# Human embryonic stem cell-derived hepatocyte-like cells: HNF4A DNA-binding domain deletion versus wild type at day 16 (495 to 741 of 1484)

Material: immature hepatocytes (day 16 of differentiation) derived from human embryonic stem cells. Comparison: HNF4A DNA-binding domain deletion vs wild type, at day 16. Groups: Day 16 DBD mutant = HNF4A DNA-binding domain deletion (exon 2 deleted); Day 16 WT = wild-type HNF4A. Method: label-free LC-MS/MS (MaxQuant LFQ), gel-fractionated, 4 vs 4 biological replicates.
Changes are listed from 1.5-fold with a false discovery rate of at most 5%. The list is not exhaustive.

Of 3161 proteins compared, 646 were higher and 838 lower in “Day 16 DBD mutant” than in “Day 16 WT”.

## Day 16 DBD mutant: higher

| gene | description | factor | q |
| --- | --- | --- | --- |
| RTCA | RNA 3'-terminal phosphate cyclase | 2.1x | 0.0001 |
| TUBB3 | Tubulin beta-3 chain | 2.1x | 3e-05 |
| CAD | Multifunctional protein CAD | 2.1x | 3e-07 |
| RPL13A | Large ribosomal subunit protein uL13 | 2.1x | 0.001 |
| CSTB | Cystatin-B | 2.1x | 1e-05 |
| KDM3B | Lysine-specific demethylase 3B | 2x | 0.003 |
| RPL7 | Large ribosomal subunit protein uL30 | 2x | 0.002 |
| PRKCI | Protein kinase C iota type | 2x | 0.001 |
| PBRM1 | Protein polybromo-1 | 2x | 0.002 |
| MAGOHB | Protein mago nashi homolog 2 | 2x | 2e-06 |
| FKBP1A | Peptidyl-prolyl cis-trans isomerase FKBP1A | 2x | 0.0002 |
| MARCKS | Myristoylated alanine-rich C-kinase substrate | 2x | 8e-06 |
| AKR1B1 | Aldo-keto reductase family 1 member B1 | 2x | 5e-06 |
| PUDP | Pseudouridine-5'-phosphatase | 2x | 4e-07 |
| MICAL1 | [F-actin]-monooxygenase MICAL1 | 2x | 0.03 |
| PFDN2 | Prefoldin subunit 2 | 2x | 1e-05 |
| MRC2 | C-type mannose receptor 2 | 2x | 0.003 |
| PSME3IP1 | PSME3-interacting protein | 2x | 0.0004 |
| LRRC47 | Leucine-rich repeat-containing protein 47 | 2x | 0.0004 |
| MIF | Macrophage migration inhibitory factor | 2x | 0.001 |
| BAX | Apoptosis regulator BAX | 2x | 1e-06 |
| ARHGDIA | Rho GDP-dissociation inhibitor 1 | 2x | 3e-06 |
| NASP | Nuclear autoantigenic sperm protein | 2x | 5e-06 |
| RPL35 | Large ribosomal subunit protein uL29 | 2x | 5e-05 |
| PSMG3 | Proteasome assembly chaperone 3 | 2x | 0.0002 |
| YWHAZ | 14-3-3 protein zeta/delta | 2x | 4e-06 |
| PFKM | ATP-dependent 6-phosphofructokinase, muscle type | 2x | 0.0006 |
| BLVRB | Flavin reductase (NADPH) | 2x | 1e-06 |
| IMPA1 | Inositol monophosphatase 1 | 2x | 0.0001 |
| COPS8 | COP9 signalosome complex subunit 8 | 2x | 0.0001 |
| RAN | GTP-binding nuclear protein Ran | 2x | 1e-05 |
| ARHGEF1 | Rho guanine nucleotide exchange factor 1 | 2x | 0.0001 |
| NR2C2AP | Nuclear receptor 2C2-associated protein | 2x | 0.0001 |
| ALDH1A1 | Aldehyde dehydrogenase 1A1 | 2x | 3e-06 |
| PURB | Transcriptional regulator protein Pur-beta | 2x | 0.0005 |
| MOCS2 | Molybdopterin synthase sulfur carrier subunit | 2x | 0.0007 |
| SELENOH | Selenoprotein H | 2x | 0.03 |
| GOT1 | Aspartate aminotransferase, cytoplasmic | 2x | 3e-06 |
| SWAP70 | Switch-associated protein 70 | 2x | 4e-06 |
| PTPN13 | Tyrosine-protein phosphatase non-receptor type 13 | 2x | 0.0005 |
| BOLA2 | BolA-like protein 2 | 2x | 4e-05 |
| GLRX3 | Glutaredoxin-3 | 2x | 4e-06 |
| DFFA | DNA fragmentation factor subunit alpha | 2x | 1e-05 |
| MAL2 | Protein MAL2 | 2x | 5e-05 |
| COMMD1 | COMM domain-containing protein 1 | 2x | 0.004 |
| GSTM2 | Glutathione S-transferase Mu 2 | 2x | 5e-05 |
| NUCKS1 | Nuclear ubiquitous casein and cyclin-dependent kinase substrate 1 | 2x | 0.002 |
| SLC16A7 | Monocarboxylate transporter 2 | 2x | 0.01 |
| RRM2 | Ribonucleoside-diphosphate reductase subunit M2 | 2x | 2e-05 |
| SARS1 | Serine--tRNA ligase, cytoplasmic | 1.9x | 5e-06 |
| TES | Testin | 1.9x | 2e-05 |
| GFUS | GDP-L-fucose synthase | 1.9x | 8e-06 |
| NIBAN2 | Protein Niban 2 | 1.9x | 0.0001 |
| KRT19 | Keratin, type I cytoskeletal 19 | 1.9x | 0.001 |
| HAT1 | Histone acetyltransferase type B catalytic subunit | 1.9x | 0.002 |
| UBQLN2 | Ubiquilin-2 | 1.9x | 1e-05 |
| SAE1 | SUMO-activating enzyme subunit 1 | 1.9x | 2e-05 |
| ASF1A | Histone chaperone ASF1A | 1.9x | 0.002 |
| RPL18 | Large ribosomal subunit protein eL18 | 1.9x | 0.002 |
| RTRAF | RNA transcription, translation and transport factor protein | 1.9x | 8e-05 |
| EEF1D | Elongation factor 1-delta | 1.9x | 4e-07 |
| LTA4H | Leukotriene A-4 hydrolase | 1.9x | 9e-06 |
| PPME1 | Protein phosphatase methylesterase 1 | 1.9x | 9e-05 |
| PFN2 | Profilin-2 | 1.9x | 2e-05 |
| DHFR | Dihydrofolate reductase | 1.9x | 0.006 |
| VARS1 | Valine--tRNA ligase | 1.9x | 9e-05 |
| TPT1 | Translationally-controlled tumor protein | 1.9x | 3e-06 |
| MTPN | Myotrophin | 1.9x | 3e-05 |
| ANO10 | Anoctamin-10 | 1.9x | 0.0007 |
| NUDT5 | ADP-sugar pyrophosphatase | 1.9x | 4e-06 |
| DCTD | Deoxycytidylate deaminase | 1.9x | 0.0001 |
| ENPP1 | Ectonucleotide pyrophosphatase/phosphodiesterase family member 1 | 1.9x | 0.0005 |
| UBA2 | SUMO-activating enzyme subunit 2 | 1.9x | 2e-05 |
| OXSR1 | Serine/threonine-protein kinase OSR1 | 1.9x | 7e-05 |
| FAM50A | Protein FAM50A | 1.9x | 0.0002 |
| BCAT1 | Branched-chain-amino-acid aminotransferase, cytosolic | 1.9x | 7e-05 |
| EPS8L2 | Epidermal growth factor receptor kinase substrate 8-like protein 2 | 1.9x | 3e-06 |
| ADPRS | ADP-ribosylhydrolase ARH3 | 1.9x | 6e-05 |
| HMGB1/HMGB1P1 | High mobility group protein B1 | 1.9x | 3e-06 |
| CAST | Calpastatin | 1.9x | 0.0004 |
| PFDN5 | Prefoldin subunit 5 | 1.9x | 5e-06 |
| PPP5C | Serine/threonine-protein phosphatase 5 | 1.9x | 2e-05 |
| ME1 | NADP-dependent malic enzyme | 1.9x | 4e-05 |
| TUBB | Tubulin beta chain | 1.9x | 0.0002 |
| MAP2K1 | Dual specificity mitogen-activated protein kinase kinase 1 | 1.9x | 1e-05 |
| EIF3A | Eukaryotic translation initiation factor 3 subunit A | 1.9x | 4e-06 |
| MYG1 | MYG1 exonuclease | 1.9x | 5e-05 |
| SEC23B | Protein transport protein Sec23B | 1.9x | 0.0001 |
| GTF2I | General transcription factor II-I | 1.9x | 0.05 |
| ABCF1 | ATP-binding cassette sub-family F member 1 | 1.9x | 0.002 |
| AQR | RNA helicase aquarius | 1.9x | 0.0002 |
| MCTS1 | Malignant T-cell-amplified sequence 1 | 1.9x | 1e-05 |
| TRIM28 | Transcription intermediary factor 1-beta | 1.9x | 4e-06 |
| CDK1 | Cyclin-dependent kinase 1 | 1.9x | 1e-05 |
| NAA15 | N-alpha-acetyltransferase 15, NatA auxiliary subunit | 1.9x | 1e-05 |
| AK1 | Adenylate kinase isoenzyme 1 | 1.9x | 1e-05 |
| HMGA1 | High mobility group protein HMG-I/HMG-Y | 1.9x | 0.0008 |
| FZD5 | Frizzled-5 | 1.9x | 0.004 |
| YWHAE | 14-3-3 protein epsilon | 1.9x | 2e-06 |
| NQO1 | NAD(P)H dehydrogenase [quinone] 1 | 1.9x | 0.0004 |
| TCEA1 | Transcription elongation factor A protein 1 | 1.9x | 8e-05 |
| KLC1 | Kinesin light chain 1 | 1.8x | 0.0002 |
| NAGK | N-acetyl-D-glucosamine kinase | 1.8x | 4e-06 |
| YWHAB | 14-3-3 protein beta/alpha | 1.8x | 2e-06 |
| PPP1R7 | Protein phosphatase 1 regulatory subunit 7 | 1.8x | 3e-05 |
| JPT1 | Jupiter microtubule associated homolog 1 | 1.8x | 0.0007 |
| GGCT | Gamma-glutamylcyclotransferase | 1.8x | 9e-06 |
| ARL3 | ADP-ribosylation factor-like protein 3 | 1.8x | 0.003 |
| TSNAX | Translin-associated protein X | 1.8x | 0.003 |
| TUBA1C | Tubulin alpha-1C chain | 1.8x | 3e-06 |
| NHLRC2 | NHL repeat-containing protein 2 | 1.8x | 0.009 |
| GAPDH | Glyceraldehyde-3-phosphate dehydrogenase | 1.8x | 6e-06 |
| PARD6B | Partitioning defective 6 homolog beta | 1.8x | 4e-05 |
| ZPR1 | Zinc finger protein ZPR1 | 1.8x | 0.0002 |
| RAB11FIP1 | Rab11 family-interacting protein 1 | 1.8x | 6e-05 |
| IPO4 | Importin-4 | 1.8x | 0.0005 |
| PITPNA | Phosphatidylinositol transfer protein alpha isoform | 1.8x | 0.0002 |
| BAG6 | Large proline-rich protein BAG6 | 1.8x | 0.0002 |
| HNRNPM | Heterogeneous nuclear ribonucleoprotein M | 1.8x | 9e-05 |
| NPEPL1 | Probable aminopeptidase NPEPL1 | 1.8x | 0.005 |
| CHD4 | Chromodomain-helicase-DNA-binding protein 4 | 1.8x | 7e-05 |
| FERMT2 | Fermitin family homolog 2 | 1.8x | 7e-05 |
| HINT1 | Adenosine 5'-monophosphoramidase HINT1 | 1.8x | 5e-05 |
| PHACTR4 | Phosphatase and actin regulator 4 | 1.8x | 0.0002 |

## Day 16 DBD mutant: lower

| gene | description | factor | q |
| --- | --- | --- | --- |
| CDH1 | Cadherin-1 | 2.8x | 9e-05 |
| HACL1 | 2-hydroxyacyl-CoA lyase 1 | 2.8x | 2e-06 |
| NDUFB6 | NADH dehydrogenase [ubiquinone] 1 beta subcomplex subunit 6 | 2.8x | 0.0002 |
| AGPAT3 | 1-acyl-sn-glycerol-3-phosphate acyltransferase gamma | 2.8x | 9e-06 |
| ACY1 | Aminoacylase-1 | 2.8x | 4e-07 |
| ACAA2 | 3-ketoacyl-CoA thiolase, mitochondrial | 2.8x | 1e-07 |
| UQCRH | Cytochrome b-c1 complex subunit 6, mitochondrial | 2.7x | 0.01 |
| GLRX5 | Glutaredoxin-related protein 5, mitochondrial | 2.7x | 1e-05 |
| LPCAT3 | Lysophospholipid acyltransferase 5 | 2.7x | 7e-07 |
| ALDH18A1 | Delta-1-pyrroline-5-carboxylate synthase | 2.7x | 1e-07 |
| PI4K2A | Phosphatidylinositol 4-kinase type 2-alpha | 2.7x | 0.0006 |
| CD276 | CD276 antigen | 2.7x | 0.0002 |
| GFM1 | Elongation factor G, mitochondrial | 2.7x | 5e-06 |
| UBXN4 | UBX domain-containing protein 4 | 2.7x | 8e-06 |
| TMEM192 | Transmembrane protein 192 | 2.7x | 0.0003 |
| DLAT | Dihydrolipoyllysine-residue acetyltransferase component of pyruvate dehydrogenase complex, mitochondrial | 2.7x | 3e-07 |
| ATP5F1B | ATP synthase F(1) complex subunit beta, mitochondrial | 2.7x | 2e-06 |
| NDUFS1 | NADH-ubiquinone oxidoreductase 75 kDa subunit, mitochondrial | 2.7x | 8e-06 |
| PLXNB1 | Plexin-B1 | 2.7x | 8e-06 |
| NDUFA12 | NADH dehydrogenase [ubiquinone] 1 alpha subcomplex subunit 12 | 2.6x | 0.0003 |
| ABHD10 | Palmitoyl-protein thioesterase ABHD10, mitochondrial | 2.6x | 4e-07 |
| VDAC3 | Non-selective voltage-gated ion channel VDAC3 | 2.6x | 8e-05 |
| ABHD12 | Lysophosphatidylserine lipase ABHD12 | 2.6x | 2e-05 |
| MMAB | Corrinoid adenosyltransferase MMAB | 2.6x | 0.0007 |
| ATP5F1D | ATP synthase F(1) complex subunit delta, mitochondrial | 2.6x | 6e-07 |
| SLC25A5 | ADP/ATP translocase 2 | 2.6x | 4e-07 |
| AASS | Alpha-aminoadipic semialdehyde synthase, mitochondrial | 2.6x | 7e-07 |
| GLS | Glutaminase kidney isoform, mitochondrial | 2.6x | 8e-07 |
| NDUFS8 | NADH dehydrogenase [ubiquinone] iron-sulfur protein 8, mitochondrial | 2.6x | 2e-05 |
| NDUFA9 | NADH dehydrogenase [ubiquinone] 1 alpha subcomplex subunit 9, mitochondrial | 2.6x | 5e-05 |
| BCL2L13 | Bcl-2-like protein 13 | 2.6x | 2e-06 |
| DECR1 | 2,4-dienoyl-CoA reductase [(3E)-enoyl-CoA-producing], mitochondrial | 2.5x | 3e-07 |
| HMGCS1 | Hydroxymethylglutaryl-CoA synthase, cytoplasmic | 2.5x | 0.02 |
| GSTA1 | Glutathione S-transferase A1 | 2.5x | 3e-05 |
| DNAJC5 | DnaJ homolog subfamily C member 5 | 2.5x | 2e-05 |
| TXNDC5 | Thioredoxin domain-containing protein 5 | 2.5x | 2e-07 |
| NDUFC2/NDUFC2-KCTD14 | NADH dehydrogenase [ubiquinone] 1 subunit C2 | 2.5x | 0.002 |
| PCYOX1 | Prenylcysteine oxidase 1 | 2.5x | 2e-07 |
| ECE1 | Endothelin-converting enzyme 1 | 2.5x | 2e-05 |
| MGMT | Methylated-DNA--protein-cysteine methyltransferase | 2.5x | 2e-05 |
| LAMA1 | Laminin subunit alpha-1 | 2.5x | 8e-06 |
| SCAMP2 | Secretory carrier-associated membrane protein 2 | 2.5x | 4e-06 |
| GALM | Galactose mutarotase | 2.5x | 1e-06 |
| NDUFB9 | NADH dehydrogenase [ubiquinone] 1 beta subcomplex subunit 9 | 2.5x | 0.0002 |
| SMPD1 | Sphingomyelin phosphodiesterase | 2.5x | 0.0007 |
| FLOT2 | Flotillin-2 | 2.5x | 8e-06 |
| OGDH | 2-oxoglutarate dehydrogenase complex component E1 | 2.5x | 1e-07 |
| ACOT9 | Acyl-coenzyme A thioesterase 9, mitochondrial | 2.5x | 1e-05 |
| SCO2 | Protein SCO2 homolog, mitochondrial | 2.5x | 0.0001 |
| RMDN1 | Regulator of microtubule dynamics protein 1 | 2.5x | 0.0006 |
| HDLBP | Vigilin | 2.5x | 0.007 |
| EPS8L1 | Epidermal growth factor receptor kinase substrate 8-like protein 1 | 2.5x | 5e-05 |
| COLGALT1 | Procollagen galactosyltransferase 1 | 2.5x | 5e-06 |
| DHTKD1 | 2-oxoadipate dehydrogenase complex component E1 | 2.4x | 0.0002 |
| LMBRD1 | Lysosomal cobalamin transport escort protein LMBD1 | 2.4x | 9e-05 |
| ATP5MK | ATP synthase F(0) complex subunit k, mitochondrial | 2.4x | 7e-06 |
| CD63 | CD63 antigen | 2.4x | 3e-06 |
| FAHD1 | Oxaloacetate tautomerase FAHD1, mitochondrial | 2.4x | 0.005 |
| C11orf54 | Ester hydrolase C11orf54 | 2.4x | 1e-06 |
| AGPAT1 | 1-acyl-sn-glycerol-3-phosphate acyltransferase alpha | 2.4x | 2e-05 |
| AK2 | Adenylate kinase 2, mitochondrial | 2.4x | 2e-06 |
| NPC2 | NPC intracellular cholesterol transporter 2 | 2.4x | 2e-05 |
| GALNT2 | Polypeptide N-acetylgalactosaminyltransferase 2 | 2.4x | 9e-05 |
| NDUFA13 | NADH dehydrogenase [ubiquinone] 1 alpha subcomplex subunit 13 | 2.4x | 0.0002 |
| DHODH | Dihydroorotate dehydrogenase (quinone), mitochondrial | 2.4x | 6e-06 |
| NDUFA11 | NADH dehydrogenase [ubiquinone] 1 alpha subcomplex subunit 11 | 2.4x | 0.001 |
| AIFM2 | Ferroptosis suppressor protein 1 | 2.4x | 0.0006 |
| TCIRG1 | V-type proton ATPase 116 kDa subunit a 3 | 2.4x | 0.007 |
| NDUFS7 | NADH dehydrogenase [ubiquinone] iron-sulfur protein 7, mitochondrial | 2.4x | 2e-05 |
| SDF4 | 45 kDa calcium-binding protein | 2.3x | 0.0003 |
| CTSA | Lysosomal protective protein | 2.3x | 2e-06 |
| MTRES1 | Mitochondrial transcription rescue factor 1 | 2.3x | 4e-05 |
| ATP5PD | ATP synthase peripheral stalk subunit d, mitochondrial | 2.3x | 6e-07 |
| S100A14 | Protein S100-A14 | 2.3x | 7e-06 |
| TPP1 | Tripeptidyl-peptidase 1 | 2.3x | 3e-07 |
| ACSF3 | Malonate--CoA ligase ACSF3, mitochondrial | 2.3x | 2e-05 |
| ATP5F1A | ATP synthase F(1) complex subunit alpha, mitochondrial | 2.3x | 3e-07 |
| RAB7A | Ras-related protein Rab-7a | 2.3x | 2e-07 |
| GBA1 | Lysosomal acid glucosylceramidase | 2.3x | 2e-06 |
| TOMM22 | Mitochondrial import receptor subunit TOM22 homolog | 2.3x | 2e-05 |
| ISCA1 | Iron-sulfur cluster assembly 1 homolog, mitochondrial | 2.3x | 0.0003 |
| NDUFA5 | NADH dehydrogenase [ubiquinone] 1 alpha subcomplex subunit 5 | 2.3x | 4e-06 |
| MTX1 | Metaxin-1 | 2.3x | 1e-05 |
| BIN1 | Myc box-dependent-interacting protein 1 | 2.3x | 2e-06 |
| CPOX | Oxygen-dependent coproporphyrinogen-III oxidase, mitochondrial | 2.3x | 8e-06 |
| FMC1 | Protein FMC1 homolog | 2.3x | 0.0003 |
| SPINT2 | Kunitz-type protease inhibitor 2 | 2.3x | 4e-05 |
| NDUFAF7 | Protein arginine methyltransferase NDUFAF7, mitochondrial | 2.3x | 3e-05 |
| ECHS1 | Enoyl-CoA hydratase, mitochondrial | 2.3x | 4e-07 |
| ITGB6 | Integrin beta-6 | 2.3x | 7e-06 |
| DHCR7 | 7-dehydrocholesterol reductase | 2.3x | 3e-05 |
| SLC67A1 | Solute carrier family 67 member A1 | 2.3x | 4e-06 |
| CPPED1 | Serine/threonine-protein phosphatase CPPED1 | 2.3x | 0.0001 |
| DLD | Dihydrolipoyl dehydrogenase, mitochondrial | 2.3x | 3e-07 |
| SLC25A11 | Mitochondrial 2-oxoglutarate/malate carrier protein | 2.3x | 3e-06 |
| NNT | NAD(P) transhydrogenase, mitochondrial | 2.3x | 3e-07 |
| NDUFAB1 | Acyl carrier protein, mitochondrial | 2.3x | 0.01 |
| MLEC | Malectin | 2.2x | 4e-05 |
| ISOC2 | Isochorismatase domain-containing protein 2 | 2.2x | 5e-06 |
| ASAH1 | Acid ceramidase | 2.2x | 2e-06 |
| DNPEP | Aspartyl aminopeptidase | 2.2x | 0.0001 |
| ATP5MF | ATP synthase F(0) complex subunit f, mitochondrial | 2.2x | 5e-07 |
| TIMM8B | Mitochondrial import inner membrane translocase subunit Tim8 B | 2.2x | 0.0003 |
| SLC38A7 | Sodium-coupled neutral amino acid transporter 7 | 2.2x | 5e-05 |
| EBP | 3-beta-hydroxysteroid-Delta(8),Delta(7)-isomerase | 2.2x | 0.0001 |
| KGD4 | Alpha-ketoglutarate dehydrogenase component 4 | 2.2x | 6e-06 |
| NIPSNAP1 | Protein NipSnap homolog 1 | 2.2x | 4e-07 |
| PRCP | Lysosomal Pro-X carboxypeptidase | 2.2x | 1e-07 |
| MGST1 | Microsomal glutathione S-transferase 1 | 2.2x | 0.0003 |
| ERMP1 | Endoplasmic reticulum metallopeptidase 1 | 2.2x | 1e-05 |
| APH1A | Gamma-secretase subunit APH-1A | 2.2x | 2e-05 |
| HIBCH | 3-hydroxyisobutyryl-CoA hydrolase, mitochondrial | 2.2x | 2e-06 |
| MSRB2 | Methionine-R-sulfoxide reductase B2, mitochondrial | 2.2x | 6e-05 |
| ATP6V0A1 | V-type proton ATPase 116 kDa subunit a 1 | 2.2x | 1e-05 |
| LETM1 | Mitochondrial proton/calcium exchanger protein | 2.2x | 9e-07 |
| HIGD1A | HIG1 domain family member 1A, mitochondrial | 2.2x | 7e-05 |
| TMEM214 | Transmembrane protein 214 | 2.2x | 1e-05 |
| MRPS35 | Small ribosomal subunit protein mS35 | 2.2x | 0.0002 |
| MTFP1 | Mitochondrial fission process protein 1 | 2.2x | 0.007 |
| SCARB2 | Lysosome membrane protein 2 | 2.2x | 4e-07 |
| PRDX4 | Peroxiredoxin-4 | 2.2x | 8e-05 |
| MIA3 | Transport and Golgi organization protein 1 homolog | 2.2x | 2e-06 |
| ITGA5 | Integrin alpha-5 | 2.2x | 1e-05 |